Title: Stationary versus exponential phase proteome of Escherichia coli BLR(DE3) in LB broth

Escherichia coli BLR(DE3), a recA-deficient B-strain expression host, was grown in Luria Bertani broth at 37 °C. Cells were harvested at two points: exponential growth about 3 hours after dilution, and stationary phase after 22 hours, when nutrients are depleted and growth has stopped. Whole-cell proteins from each phase were compared by label-free LC-MS/MS. Entry into stationary phase normally scales down the translation machinery and rewires metabolism and stress defences.

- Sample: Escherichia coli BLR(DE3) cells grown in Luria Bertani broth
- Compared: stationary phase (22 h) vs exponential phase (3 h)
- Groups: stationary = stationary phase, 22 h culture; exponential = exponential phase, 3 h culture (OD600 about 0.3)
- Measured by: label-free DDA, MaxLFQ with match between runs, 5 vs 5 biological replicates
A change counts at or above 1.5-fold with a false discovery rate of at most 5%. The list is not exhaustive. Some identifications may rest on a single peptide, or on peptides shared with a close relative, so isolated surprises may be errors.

Of 1966 proteins tested, 128 were higher and 156 lower in “stationary” than in “exponential”.

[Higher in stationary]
Gene	Fold	Replicates agreeing
yebY	19x	5/5
glcC	15x	5/5
cobT	13x	5/5
msrP	13x	5/5
yejA	12x	5/5
ybbA	11x	5/5
pxpA	9.5x	5/5
araC	9.2x	5/5
yjiE	9.2x	5/5
cydD	8.4x	5/5
entC	8x	5/5
entF	8x	5/5
ibpA	7.8x	5/5
fucU	7.8x	5/5
yejF	6.9x	5/5
ydcF	6.7x	5/5
ybbJ	6.5x	5/5
yciI	6.4x	5/5
gatB	6.4x	5/5
btuF	5.8x	5/5
yhhM	5.7x	5/5
glnD	5.6x	5/5
tus	5.6x	5/5
uidA	5.5x	5/5
ygiC	5.3x	5/5
rdgB	5.3x	5/5
ompW	5.2x	5/5
entE	5.1x	5/5
ibpB	5.1x	5/5
yeeZ	4.7x	5/5
fsaA	4.7x	5/5
cysH	4.7x	5/5
cysP	4.6x	5/5
yqhD	4.5x	5/5
ftnA	4.5x	5/5
sbmC	4.5x	5/5
mrp	4.4x	5/5
mug	4.4x	5/5
menD	4.3x	5/5
fetA	4.3x	5/5
treB	4.2x	5/5
dacC	4.1x	5/5
yceH	4x	5/5
rfbD	4x	5/5
icd	4x	5/5
rspR	3.9x	5/5
acs	3.9x	5/5
lepB	3.8x	5/5
nanE	3.8x	5/5
pxpC	3.7x	5/5
ydhR	3.6x	5/5
ilvB	3.5x	5/5
argG	3.5x	5/5
ilvN	3.5x	5/5
yigB	3.4x	5/5
katG	3.4x	5/5
ybfF	3.4x	5/5
hemG	3.4x	5/5
fadD	3.3x	5/5
nrdD	3.2x	5/5
aceB	3.2x	5/5
gatC	3.2x	5/5
entB	3.1x	5/5
gpmA	3.1x	5/5
hisC	3.1x	5/5
galU	3.1x	5/5
hdhA	3x	5/5
fabB	3x	5/5
acnB	3x	5/5
hda	3x	5/5
hexR	3x	5/5
luxS	3x	5/5
mdaB	2.9x	5/5
clpP	2.8x	5/5
nfsA	2.8x	5/5
ybjP	2.8x	5/5
glcG	2.8x	5/5
dadA	2.7x	5/5
tnaA	2.7x	5/5
lysU	2.7x	5/5
sdaA	2.6x	5/5
yqeF	2.6x	5/5
atpG	2.6x	5/5
yhiI	2.6x	5/5
cycA	2.6x	5/5
gloB	2.6x	5/5
hflX	2.5x	5/5
kdsD	2.5x	5/5
yrfF	2.5x	5/5
gstA	2.5x	5/5
degP	2.5x	5/5
nuoF	2.4x	5/5
ybjD	2.4x	5/5
yicH	2.4x	5/5
asnB	2.4x	5/5
proC	2.4x	5/5
sthA	2.3x	5/5
lldD	2.3x	5/5
gltA	2.3x	5/5
cysJ	2.3x	5/5
asd	2.3x	5/5
ppc	2.2x	5/5
lplA	2.2x	5/5
purL	2.2x	5/5
fbaA	2.2x	5/5
uspA	2.2x	5/5
htpG	2.2x	5/5
sucA	2.1x	5/5
mdoG	2.1x	5/5
yjiA	2.1x	5/5
gsiA	2x	5/5
maeA	2x	5/5
ribF	1.9x	5/5
sspA	1.9x	5/5
rpoD	1.9x	5/5
groEL	1.9x	5/5
clpB	1.9x	5/5
hisJ	1.8x	5/5
prfB	1.8x	5/5
pfkB	1.8x	5/5
plsB	1.8x	5/5
ompR	1.8x	5/5
murQ	1.7x	5/5
add	1.7x	5/5
nanR	1.7x	5/5
cysI	1.7x	5/5
fumA	1.7x	5/5
acrA	1.6x	5/5

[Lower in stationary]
Symbol	Fold	Replicates agreeing
rpmF	88x	5/5
flgF	75x	3/3
ygiW	32x	5/5
aphA	32x	5/5
yiiQ	27x	5/5
flgL	24x	5/5
yahO	22x	5/5
yibL	20x	5/5
rpsU	20x	5/5
ygfM	19x	5/5
ydgH	18x	5/5
bolA	17x	5/5
yecR	16x	5/5
hslJ	15x	5/5
prpC	14x	5/5
xdhD	14x	5/5
prpB	14x	5/5
flhA	13x	5/5
ptsG	13x	5/5
yjaB	13x	5/5
csrA	12x	5/5
flgE	12x	5/5
bdcA	11x	5/5
bluF	11x	5/5
flgH	11x	5/5
ecnB	11x	5/5
bcsG	11x	5/5
ynaE	11x	3/3
allA	10x	5/5
efeU	10x	5/5
osmY	10x	5/5
cspG	10x	5/5
inaA	9.9x	5/5
cspA	9.8x	5/5
rplY	9.6x	5/5
tauA	9.4x	5/5
fdx	9.2x	5/5
yjcH	9.1x	5/5
trhO	8.9x	5/5
fic	8.5x	4/4
yfaZ	8.4x	5/5
rpsO	8x	5/5
mutT	7.9x	5/5
feoB	7.8x	5/5
adhP	7.8x	5/5
potC	7.5x	5/5
yiaU	7.5x	5/5
pdxY	7.3x	5/5
rplR	7.3x	5/5
puuB	7.1x	5/5
clpS	7x	5/5
punC	6.9x	5/5
rplO	6.8x	5/5
pykF	6.6x	5/5
mioC	6.6x	5/5
prpD	6.4x	5/5
thiM	6.3x	5/5
astD	6.1x	5/5
rimP	6.1x	5/5
pqqU	5.9x	5/5
rplX	5.8x	5/5
yqeA	5.8x	5/5
malM	5.8x	5/5
puuE	5.7x	5/5
yfhG	5.6x	5/5
priB	5.6x	5/5
ydcJ	5.4x	5/5
hisI	5.4x	5/5
gloA	5.3x	5/5
puuC	5.3x	5/5
yhhX	5.3x	5/5
yebV	5.2x	5/5
mglB	5.2x	5/5
iscR	5.1x	5/5
ylaC	5x	5/5
ycbB	4.9x	5/5
sodC	4.9x	5/5
sppA	4.9x	5/5
ftsP	4.8x	5/5
fecA	4.8x	5/5
flgK	4.7x	5/5
thiD	4.6x	5/5
yccS	4.5x	5/5
yoaC	4.5x	5/5
emrA	4.5x	5/5
hupA	4.5x	5/5
dsbG	4.4x	4/4
efeB	4.4x	5/5
dcuA	4.4x	5/5
eptA	4.3x	5/5
ais	4.3x	5/5
infA	4.3x	5/5
astB	4.2x	5/5
ybhG	4.2x	5/5
ihfA	4.2x	5/5
lexA	4.2x	5/5
ttcA	4.1x	5/5
slt	4.1x	5/5
ddpA	4x	5/5
ycaR	4x	4/5
dbpA	4x	5/5
mltG	4x	5/5
yeiP	3.9x	5/5
dksA	3.9x	5/5
bcsB	3.8x	5/5
potA	3.7x	5/5
prmA	3.6x	5/5
nfo	3.6x	5/5
emtA	3.6x	5/5
ycfH	3.4x	5/5
livJ	3.4x	5/5
cspE	3.4x	5/5
rnd	3.3x	5/5
pdeR	3.3x	5/5
serB	3.3x	5/5
aroK	3.3x	5/5
cusC	3.3x	5/5
rnpA	3.2x	5/5
ulaG	3.1x	5/5
mltA	3.1x	5/5
wecC	3.1x	5/5
ftsK	3x	5/5
ytfE	3x	5/5
map	3x	5/5
ygiQ	3x	5/5
rph	2.9x	5/5
frmA	2.8x	5/5
fklB	2.8x	5/5
fruB	2.7x	5/5
pitA	2.7x	5/5
ybeY	2.6x	5/5
tatD	2.6x	5/5
kdsB	2.6x	5/5
yicC	2.5x	5/5
rplT	2.5x	5/5
yjaG	2.5x	5/5
iscU	2.5x	5/5
ytfR	2.4x	5/5
deoB	2.4x	5/5
deaD	2.4x	5/5
ytfJ	2.4x	5/5
mppA	2.3x	5/5
malK	2.3x	5/5
ycaO	2.3x	5/5
prc	2.2x	5/5
phoH	2.2x	5/5
yibT	2.1x	5/5
ygeY	2.1x	5/5
infC	2.1x	5/5
gltI	2.1x	5/5
rof	2x	5/5
letB	2x	5/5
proQ	1.9x	5/5
rluB	1.9x	5/5
pnp	1.8x	5/5
yeiE	1.8x	5/5

Ribosomal proteins bL32 and bS21 and several flagellar components (FlgE, FlgF, FlgH, FlgL, FlhA) are lower at 22 hours. The glucose PTS transporter PtsG and the carbon storage regulator CsrA also fall. In the other direction, the enterobactin synthesis enzymes EntC, EntE and EntF, the small heat shock proteins IbpA and IbpB, and the TCA cycle enzymes citrate synthase and fumarase A are higher, consistent with iron limitation, protein stress and a shift toward respiration in an exhausted culture. Many of the largest changes involve poorly characterised Y-genes, and low-abundance proteins may rest on few peptides.